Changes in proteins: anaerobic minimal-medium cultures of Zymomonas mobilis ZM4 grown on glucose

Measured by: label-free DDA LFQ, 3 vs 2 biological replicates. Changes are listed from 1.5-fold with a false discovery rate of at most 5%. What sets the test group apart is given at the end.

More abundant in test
gene or accession	protein	fold change	replicates agreeing
ZMO0208	GCN5-related N-acetyltransferase	2.3-fold	3/3
ZMO0026	Sel1 domain protein repeat-containing protein	2.3-fold	3/3
ZMO0038		2.3-fold	3/3
ZMO1417	DEAD/DEAH box helicase domain protein	2.1-fold	3/3
ZMO0736	Biotin carboxyl carrier protein of acetyl-CoA carboxylase	1.9-fold	3/3
ZMO1685	D-3-phosphoglycerate dehydrogenase	1.8-fold	3/3
ZMO1684	phosphoserine transaminase	1.6-fold	3/3
ZMOp229		1.6-fold	3/3
ZMO1563	Salt-induced outer membrane protein	1.6-fold	3/3
ZMO1354	OmpA/MotB domain protein	1.6-fold	3/3

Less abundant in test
gene or accession	protein name	fold change	replicates agreeing
ZMO1833	Nitrogen-fixing NifU domain protein	12-fold	3/3
ZMO1819	NifZ family protein	11-fold	3/3
ZMO1832	Iron-sulfur cluster assembly accessory protein	8.2-fold	3/3
ZMO1817	FeMo cofactor biosynthesis protein NifB	3.7-fold	3/3
nifW	Nitrogenase-stabilizing/protective protein NifW	3.5-fold	3/3
ZMO1835	Homocitrate synthase	2.9-fold	3/3
ZMO0069	Major tail tube protein	2.8-fold	3/3
ZMO1826	Nitrogenase iron-molybdenum cofactor biosynthesis protein NifE	2.7-fold	3/3
ZMO1838	TOBE domain protein	2.7-fold	3/3
ZMO1827	Nitrogenase iron-molybdenum cofactor biosynthesis protein NifN	2.3-fold	3/3
ZMO1831	NifQ family protein	2.2-fold	3/3
ZMO1842	FAD:protein FMN transferase	2.2-fold	3/3
ZMO1841	Positive regulator of sigma E, RseC/MucC	1.9-fold	3/3
ZMO1821	SIR2-like domain-containing protein	1.7-fold	3/3
ZMO1829	Nitrogen fixation protein	1.7-fold	3/3
ZMO1828	Nitrogen fixation protein NifX	1.7-fold	3/3
ZMO1811		1.6-fold	3/3
ZMO1837	Putative pyrophosphorylase ModD	1.6-fold	3/3
ZMO1820	Nitrogen fixation protein FixT	1.6-fold	3/3
ZMO1809		1.6-fold	3/3
ZMO0383	Uncharacterized protein	1.6-fold	3/3
ZMO0380	Portal protein	1.6-fold	3/3
ZMO1834	Cysteine desulfurase	1.6-fold	3/3
ZMO0266	Uncharacterized protein	1.5-fold	3/3
ZMO1808	Uncharacterized protein	1.5-fold	3/3
ZMO1816	Nif-specific regulatory protein	1.5-fold	3/3
ZMO0394	Uncharacterized protein	1.5-fold	3/3
ZMOp219		1.5-fold	3/3

The comparison: 15 mM NH4Cl added for 120 min vs N2-fixing control without ammonium. Zymomonas mobilis, an ethanologenic bacterium, can grow on dinitrogen as its sole nitrogen source using a molybdenum nitrogenase. Here, anaerobic cultures fixing N2 on glucose were given 15 mM ammonium chloride. After 120 minutes they were compared with cultures that continued without ammonium.

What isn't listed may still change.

Much of the nif cluster is lower, including NifU-domain, NifZ, NifB, NifW, NifQ, NifX, FixT, cysteine desulfurase and homocitrate synthase, as well as the Nif-specific regulator. Among the increases are D-3-phosphoglycerate dehydrogenase and phosphoserine transaminase of serine biosynthesis. Several prophage proteins, such as a portal protein and a major tail tube protein, are also lower.